# Rattus norvegicus COMM domain containing 10 (Commd10) [Q68FS9]

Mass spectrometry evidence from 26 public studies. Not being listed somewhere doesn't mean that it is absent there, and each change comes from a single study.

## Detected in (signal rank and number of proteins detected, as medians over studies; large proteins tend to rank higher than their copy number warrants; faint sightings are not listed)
• NR8383 cells	#2100 of 6000 (1 study)
• kidney	#2400 of 7600 (2 studies, 2200 to 2600)
• PC12 cells	#1700 of 3600 (1 study)
• primitive heart tube	#2500 of 7100 (1 study)
• cultured neuronal cells	#2400 of 6300 (1 study)
• heart primordium	#2700 of 7200 (1 study)
• glomerulus	#2500 of 6200 (1 study)
• spinal cord	#2700 of 6700 (2 studies, 2400 to 3000)
• kidney tubules	#2600 of 5900 (1 study)
• thymus	#2100 of 3800 (1 study)
• bone marrow mesenchymal stromal cells	#3000 of 7300 (1 study)
• cerebral cortex	#2200 of 3900 (1 study)
• hippocampus	#3000 of 6800 (4 studies, 2400 to 3600)
• cerebellum molecular layer	#2900 of 5100 (1 study)
• liver	#2700 of 4100 (5 studies, 2000 to 3200)
• left atrium	#3200 of 5600 (1 study)
• right atrium	#3200 of 5700 (1 study)
• cerebellar white matter	#3000 of 4900 (1 study)
• frontal cortex	#3200 of 4800 (1 study)
• left ventricle	#3400 of 5400 (1 study)
• neurointermediate lobe of pituitary	#4100 of 7800 (1 study)
• right ventricle	#3500 of 5300 (1 study)
• INS-1E cells	#5900 of 10000 (1 study)

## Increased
• 3 days of differentiation vs undifferentiated myoblasts [membrane-enriched fraction of rat L6 myoblast cell line differentiated into myotubes]: 1.6× (n=3)
• 7-day myotubes vs undifferentiated myoblasts [membrane-enriched fraction of rat L6 myoblast cell line differentiated into myotubes]: 1.6× (n=3)